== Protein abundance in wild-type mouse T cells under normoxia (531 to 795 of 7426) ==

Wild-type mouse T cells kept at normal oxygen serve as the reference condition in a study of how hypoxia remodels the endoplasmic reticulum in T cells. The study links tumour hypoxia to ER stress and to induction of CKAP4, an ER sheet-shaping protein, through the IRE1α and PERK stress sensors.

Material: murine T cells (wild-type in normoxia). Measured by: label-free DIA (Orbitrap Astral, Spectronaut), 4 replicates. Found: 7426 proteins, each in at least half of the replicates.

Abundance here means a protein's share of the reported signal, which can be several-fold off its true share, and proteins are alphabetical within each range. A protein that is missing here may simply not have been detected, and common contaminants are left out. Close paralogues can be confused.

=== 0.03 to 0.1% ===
Gene,Accession,Protein
Anxa5,P48036,Annexin A5
Arcn1,Q5XJY5,Coatomer subunit delta
Arpp19,P56212,cAMP-regulated phosphoprotein 19
Atp2a3,Q64518,Sarcoplasmic/endoplasmic reticulum calcium ATPase 3
Bclaf1,Q8K019,Bcl-2-associated transcription factor 1
Cbx5,Q61686,Chromobox protein homolog 5
Cdc37,Q61081,Hsp90 co-chaperone Cdc37
Cse1l,Q9ERK4,Exportin-2
Dnaja2,Q9QYJ0,DnaJ homolog subfamily A member 2
Dynll1,P63168,"Dynein light chain 1, cytoplasmic"
Eif3g,Q9Z1D1,Eukaryotic translation initiation factor 3 subunit G
Eif4e,P63073,Eukaryotic translation initiation factor 4E
Eif4g1,Q6NZJ6,Eukaryotic translation initiation factor 4 gamma 1
Fkbp5,Q64378,Peptidyl-prolyl cis-trans isomerase FKBP5
G3bp2,P97379,Ras GTPase-activating protein-binding protein 2
Glo1,Q9CPU0,Lactoylglutathione lyase
Gm2a,Q60648,Ganglioside GM2 activator
Gmfg,Q9ERL7,Glia maturation factor gamma
Gnb2,P62880,Guanine nucleotide-binding protein G(I)/G(S)/G(T) subunit beta-2
Gspt1,Q8R050,Eukaryotic peptide chain release factor GTP-binding subunit ERF3A
Hmgcs1,Q8JZK9,"Hydroxymethylglutaryl-CoA synthase, cytoplasmic"
Iars1,Q8BU30,"Isoleucine--tRNA ligase, cytoplasmic"
Itgb2,P11835,Integrin beta-2
Mat2a,Q3THS6,S-adenosylmethionine synthase isoform type-2
Matr3,Q8K310,Matrin-3
Mbnl1,Q9JKP5,Muscleblind-like protein 1
Myl12b,Q3THE2,Myosin regulatory light chain 12B
Nedd8,P29595,Ubiquitin-like protein NEDD8
Nup210,Q9QY81,Nuclear pore membrane glycoprotein 210
Parp14,Q2EMV9,Protein mono-ADP-ribosyltransferase PARP14
Pdcd6ip,Q9WU78,Programmed cell death 6-interacting protein
Pdlim1,O70400,PDZ and LIM domain protein 1
Prdx3,P20108,"Thioredoxin-dependent peroxide reductase, mitochondrial"
Prps1,Q9D7G0,Ribose-phosphate pyrophosphokinase 1
Psmb10,O35955,Proteasome subunit beta type-10
Psmb2,Q9R1P3,Proteasome subunit beta type-2
Psmc3,O88685,26S proteasome regulatory subunit 6A
Psmd14,O35593,26S proteasome non-ATPase regulatory subunit 14
Rab11b,P46638,Ras-related protein Rab-11B
Rab7a,P51150,Ras-related protein Rab-7a
Rpl37,Q9D823,Large ribosomal subunit protein eL37
Rpn2,Q9DBG6,Dolichyl-diphosphooligosaccharide--protein glycosyltransferase subunit 2
Rtcb,Q99LF4,RNA-splicing ligase RtcB homolog
Sae1,Q9R1T2,SUMO-activating enzyme subunit 1
Sap18,O55128,Histone deacetylase complex subunit SAP18
Sash3,Q8K352,SAM and SH3 domain-containing protein 3
Sf1,Q64213,Splicing factor 1
Skp1,Q9WTX5,S-phase kinase-associated protein 1
Snrpf,P62307,Small nuclear ribonucleoprotein F
Srsf6,Q3TWW8,Serine/arginine-rich splicing factor 6
Ssr1,Q9CY50,Translocon-associated protein subunit alpha
Stk39,Q9Z1W9,STE20/SPS1-related proline-alanine-rich protein kinase
Supt16h,Q920B9,FACT complex subunit SPT16
Thrap3,Q569Z6,Thyroid hormone receptor-associated protein 3
Top1,Q04750,DNA topoisomerase 1
Uba2,Q9Z1F9,SUMO-activating enzyme subunit 2
Ube2d2,P62838,Ubiquitin-conjugating enzyme E2 D2
Vasp,P70460,Vasodilator-stimulated phosphoprotein
Vdac3,Q60931,Non-selective voltage-gated ion channel VDAC3
Xpo1,Q6P5F9,Exportin-1

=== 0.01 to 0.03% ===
Gene,Accession,Protein
Aacs,Q9D2R0,Acetoacetyl-CoA synthetase
Aars1,Q8BGQ7,"Alanine--tRNA ligase, cytoplasmic"
Abce1,P61222,ATP-binding cassette sub-family E member 1
Acadl,P51174,"Long-chain specific acyl-CoA dehydrogenase, mitochondrial"
Acat2,Q8CAY6,"Acetyl-CoA acetyltransferase, cytosolic"
Acp1,Q9D358,Low molecular weight phosphotyrosine protein phosphatase
Actn1,Q7TPR4,Alpha-actinin-1
Adsl,P54822,Adenylosuccinate lyase
Adss2,P46664,Adenylosuccinate synthetase isozyme 2
Ahsa1,Q8BK64,Activator of 90 kDa heat shock protein ATPase homolog 1
Aldh18a1,Q9Z110,Delta-1-pyrroline-5-carboxylate synthase
Aldh9a1,Q9JLJ2,4-trimethylaminobutyraldehyde dehydrogenase
Aldoc,P05063,Fructose-bisphosphate aldolase C
Anxa4,P97429,Annexin A4
Anxa7,Q07076,Annexin A7
Ap1b1,O35643,AP-1 complex subunit beta-1
Ap3b1,Q9Z1T1,AP-3 complex subunit beta-1
Api5,O35841,Apoptosis inhibitor 5
Apobec3,Q99J72,DNA dC->dU-editing enzyme APOBEC-3
Asns,Q61024,Asparagine synthetase [glutamine-hydrolyzing]
Ass1,P16460,Argininosuccinate synthase
Atox1,O08997,Copper transport protein ATOX1
Atp1a1,Q8VDN2,Sodium/potassium-transporting ATPase subunit alpha-1
Atp5f1d,Q9D3D9,"ATP synthase F(1) complex subunit delta, mitochondrial"
Bub3,Q9WVA3,Mitotic checkpoint protein BUB3
Bzw1,Q9CQC6,eIF5-mimic protein 2
C1qbp,O35658,"Complement component 1 Q subcomponent-binding protein, mitochondrial"
Calu,O35887,Calumenin
Cand1,Q6ZQ38,Cullin-associated NEDD8-dissociated protein 1
Caprin1,Q60865,Caprin-1
Cdk1,P11440,Cyclin-dependent kinase 1
Celf2,Q9Z0H4,CUGBP Elav-like family member 2
Chd4,Q6PDQ2,Chromodomain-helicase-DNA-binding protein 4
Chmp4b,Q9D8B3,Charged multivesicular body protein 4b
Clp1,Q99LI9,Polyribonucleotide 5'-hydroxyl-kinase Clp1
Copa,Q8CIE6,Coatomer subunit alpha
Copb2,O55029,Coatomer subunit beta'
Copz1,P61924,Coatomer subunit zeta-1
Cox4i1,P19783,"Cytochrome c oxidase subunit 4 isoform 1, mitochondrial"
Cox5a,P12787,"Cytochrome c oxidase subunit 5A, mitochondrial"
Cox6b1,P56391,Cytochrome c oxidase subunit 6B1
Cpsf6,Q6NVF9,Cleavage and polyadenylation specificity factor subunit 6
Crmp1,P97427,Dihydropyrimidinase-related protein 1
Csnk2a1,Q60737,Casein kinase II subunit alpha
Cstb,Q62426,Cystatin-B
Cyb5a,P56395,Cytochrome b5
Cyb5b,Q9CQX2,Cytochrome b5 type B
Cyrib,Q921M7,CYFIP-related Rac1 interactor B
Dap3,Q9ER88,Small ribosomal subunit protein mS29
Dbnl,Q62418,Drebrin-like protein
Dcps,Q9DAR7,m7GpppX diphosphatase
Ddb1,Q3U1J4,DNA damage-binding protein 1
Ddt,O35215,D-dopachrome decarboxylase
Ddx1,Q91VR5,ATP-dependent RNA helicase DDX1
Ddx6,P54823,Probable ATP-dependent RNA helicase DDX6
Dhfr,P00375,Dihydrofolate reductase
Dhx15,O35286,ATP-dependent RNA helicase DHX15
Dkc1,Q9ESX5,H/ACA ribonucleoprotein complex subunit DKC1
Dnaja1,P63037,DnaJ homolog subfamily A member 1
Dnajc8,Q6NZB0,DnaJ homolog subfamily C member 8
Dnajc9,Q91WN1,DnaJ homolog subfamily C member 9
Dync1h1,Q9JHU4,Cytoplasmic dynein 1 heavy chain 1
Eif2a,Q8BJW6,Eukaryotic translation initiation factor 2A
Eif3h,Q91WK2,Eukaryotic translation initiation factor 3 subunit H
Eif3i,Q9QZD9,Eukaryotic translation initiation factor 3 subunit I
Eif3j1,Q3UGC7,Eukaryotic translation initiation factor 3 subunit J-A
Eif3m,Q99JX4,Eukaryotic translation initiation factor 3 subunit M
Eif6,O55135,Eukaryotic translation initiation factor 6
Eral1,Q9CZU4,"GTPase Era, mitochondrial"
Erp44,Q9D1Q6,Endoplasmic reticulum resident protein 44
Esd,Q9R0P3,S-formylglutathione hydrolase
Etfa,Q99LC5,"Electron transfer flavoprotein subunit alpha, mitochondrial"
Fkbp2,P45878,Peptidyl-prolyl cis-trans isomerase FKBP2
Glud1,P26443,"Glutamate dehydrogenase 1, mitochondrial"
Gmfb,Q9CQI3,Glia maturation factor beta
Gmps,Q3THK7,GMP synthase [glutamine-hydrolyzing]
Got1,P05201,"Aspartate aminotransferase, cytoplasmic"
Gpx1,P11352,Glutathione peroxidase 1
Grap2,O89100,GRB2-related adaptor protein 2
Grhpr,Q91Z53,Glyoxylate reductase/hydroxypyruvate reductase
Gsto1,O09131,Glutathione S-transferase omega-1
Hcfc1,Q61191,Host cell factor 1
Hnrnpul1,Q8VDM6,Heterogeneous nuclear ribonucleoprotein U-like protein 1
Hspa13,Q8BM72,Heat shock 70 kDa protein 13
Hyou1,Q9JKR6,Hypoxia up-regulated protein 1
Hypk,Q9CR41,Huntingtin-interacting protein K
Idh3a,Q9D6R2,"Isocitrate dehydrogenase [NAD] subunit alpha, mitochondrial"
Ilf2,Q9CXY6,Interleukin enhancer-binding factor 2
Impa2,Q91UZ5,Inositol monophosphatase 2
Ipo7,Q9EPL8,Importin-7
Jpt1,P97825,Jupiter microtubule associated homolog 1
Kcnab2,P62482,Voltage-gated potassium channel subunit beta-2
Kpna3,O35344,Importin subunit alpha-4
Larp1,Q6ZQ58,La-related protein 1
Lars1,Q8BMJ2,"Leucine--tRNA ligase, cytoplasmic"
Lsm8,Q6ZWM4,U6 snRNA-associated Sm-like protein LSm8
Luc7l2,Q7TNC4,Putative RNA-binding protein Luc7-like 2
Mad2l1,Q9Z1B5,Mitotic spindle assembly checkpoint protein MAD2A
Magoh,P61327,Protein mago nashi homolog
Mars1,Q68FL6,"Methionine--tRNA ligase, cytoplasmic"
Mt1,P02802,Metallothionein-1
Mta2,Q9R190,Metastasis-associated protein MTA2
Mtap,Q9CQ65,S-methyl-5'-thioadenosine phosphorylase
Mthfd1l,Q3V3R1,"Monofunctional C1-tetrahydrofolate synthase, mitochondrial"
Mthfd2,P18155,"Bifunctional methylenetetrahydrofolate dehydrogenase/cyclohydrolase, mitochondrial"
Myg1,Q9JK81,MYG1 exonuclease
Nampt,Q99KQ4,Nicotinamide phosphoribosyltransferase
Nans,Q99J77,N-acetylneuraminate-9-phosphate synthase
Ndrg1,Q62433,Protein NDRG1
Nfkb1,P25799,Nuclear factor NF-kappa-B p105 subunit
Nop2,Q922K7,28S rRNA (cytosine-C(5))-methyltransferase
Npm3,Q9CPP0,Nucleoplasmin-3
Nsun2,Q1HFZ0,RNA cytosine C(5)-methyltransferase NSUN2
Nt5c,Q9JM14,"5'(3')-deoxyribonucleotidase, cytosolic type"
Nudt21,Q9CQF3,Cleavage and polyadenylation specificity factor subunit 5
Nudt5,Q9JKX6,ADP-sugar pyrophosphatase
Nup93,Q8BJ71,Nuclear pore complex protein Nup93
Pabpn1,Q8CCS6,Polyadenylate-binding protein 2
Pafah1b1,P63005,Platelet-activating factor acetylhydrolase IB subunit beta
Pcnp,Q6P8I4,PEST proteolytic signal-containing nuclear protein
Pdap1,Q3UHX2,28 kDa heat- and acid-stable phosphoprotein
Pdcd5,P56812,Programmed cell death protein 5
Pfas,Q5SUR0,Phosphoribosylformylglycinamidine synthase
Pfdn2,O70591,Prefoldin subunit 2
Pgls,Q9CQ60,6-phosphogluconolactonase
Pgp,Q8CHP8,Glycerol-3-phosphate phosphatase
Phf5a,P83870,PHD finger-like domain-containing protein 5A
Plec,Q9QXS1,Plectin
Pnp,P23492,Purine nucleoside phosphorylase
Prep,Q9QUR6,Prolyl endopeptidase
Prpf8,Q99PV0,Pre-mRNA-processing-splicing factor 8
Psip1,Q99JF8,PC4 and SFRS1-interacting protein
Psmb6,Q60692,Proteasome subunit beta type-6
Psmb9,P28076,Proteasome subunit beta type-9
Psmc4,P54775,26S proteasome regulatory subunit 6B
Psmc6,P62334,26S proteasome regulatory subunit 10B
Psmd1,Q3TXS7,26S proteasome non-ATPase regulatory subunit 1
Psmd3,P14685,26S proteasome non-ATPase regulatory subunit 3
Psmd4,O35226,26S proteasome non-ATPase regulatory subunit 4
Psmd6,Q99JI4,26S proteasome non-ATPase regulatory subunit 6
Psmd8,Q9CX56,26S proteasome non-ATPase regulatory subunit 8
Psme3,P61290,Proteasome activator complex subunit 3
Ptbp3,Q8BHD7,Polypyrimidine tract-binding protein 3
Ptms,Q9D0J8,Parathymosin
Rab1a,P62821,Ras-related protein Rab-1A
Rab5b,P61021,Ras-related protein Rab-5B
Rab5c,P35278,Ras-related protein Rab-5C
Rbm14,Q8C2Q3,RNA-binding protein 14
Rbm39,Q8VH51,RNA-binding protein 39
Rcc1,Q8VE37,Regulator of chromosome condensation
Rpa1,Q8VEE4,Replication protein A 70 kDa DNA-binding subunit
Rpa2,Q62193,Replication protein A 32 kDa subunit
Rps27l,Q6ZWY3,Small ribosomal subunit protein eS27-like
S100a10,P08207,Protein S100-A10
S100a13,P97352,Protein S100-A13
Safb,D3YXK2,Scaffold attachment factor B1
Samhd1,Q60710,Deoxynucleoside triphosphate triphosphohydrolase SAMHD1
Sar1a,P36536,Small COPII coat GTPase SAR1A
Sarnp,Q9D1J3,SAP domain-containing ribonucleoprotein
Septin2,P42208,Septin-2
Sf3a1,Q8K4Z5,Splicing factor 3A subunit 1
Sf3a3,Q9D554,Splicing factor 3A subunit 3
Sf3b2,Q3UJB0,Splicing factor 3B subunit 2
Sh3bp1,P55194,SH3 domain-binding protein 1
Shmt1,P50431,"Serine hydroxymethyltransferase, cytosolic"
Smarca5,Q91ZW3,SWI/SNF-related matrix-associated actin-dependent regulator of chromatin subfamily A member 5
Smc2,Q8CG48,Structural maintenance of chromosomes protein 2
Smc4,Q8CG47,Structural maintenance of chromosomes protein 4
Snrnp200,Q6P4T2,U5 small nuclear ribonucleoprotein 200 kDa helicase
Snrnp40,Q6PE01,U5 small nuclear ribonucleoprotein 40 kDa protein
Snrpc,Q62241,U1 small nuclear ribonucleoprotein C
Snrpg,P62309,Small nuclear ribonucleoprotein G
Sptan1,P16546,"Spectrin alpha chain, non-erythrocytic 1"
Sri,Q6P069,Sorcin
Srrm1,Q52KI8,Serine/arginine repetitive matrix protein 1
Srrm2,Q8BTI8,Serine/arginine repetitive matrix protein 2
Srrt,Q99MR6,Serrate RNA effector molecule homolog
Srsf5,O35326,Serine/arginine-rich splicing factor 5
Stk24,Q99KH8,Serine/threonine-protein kinase 24
Strap,Q9Z1Z2,Serine-threonine kinase receptor-associated protein
Tars1,Q9D0R2,"Threonine--tRNA ligase 1, cytoplasmic"
Tbca,P48428,Tubulin-specific chaperone A
Tcea1,P10711,Transcription elongation factor A protein 1
Tecr,Q9CY27,Very-long-chain enoyl-CoA reductase
Tes,P47226,Testin
Tfrc,Q62351,Transferrin receptor protein 1
Timm13,P62075,Mitochondrial import inner membrane translocase subunit Tim13
Tmed10,Q9D1D4,Transmembrane emp24 domain-containing protein 10
Tmed9,Q99KF1,Transmembrane emp24 domain-containing protein 9
Tnpo1,Q8BFY9,Transportin-1
Tpp2,Q64514,Tripeptidyl-peptidase 2
Tsn,Q62348,Translin
Tubb6,Q922F4,Tubulin beta-6 chain
Tufm,Q8BFR5,"Elongation factor Tu, mitochondrial"
Twf2,Q9Z0P5,Twinfilin-2
Txndc12,Q9CQU0,Thioredoxin domain-containing protein 12
Txnrd1,Q9JMH6,"Thioredoxin reductase 1, cytoplasmic"
Ube2m,P61082,NEDD8-conjugating enzyme Ubc12
Uchl5,Q9WUP7,Ubiquitin carboxyl-terminal hydrolase isozyme L5
Umps,P13439,Uridine 5'-monophosphate synthase
Usp5,P56399,Ubiquitin carboxyl-terminal hydrolase 5
Wars1,P32921,"Tryptophan--tRNA ligase, cytoplasmic"
Wipf1,Q8K1I7,WAS/WASL-interacting protein family member 1
Yars1,Q91WQ3,"Tyrosine--tRNA ligase, cytoplasmic"
Zyx,Q62523,Zyxin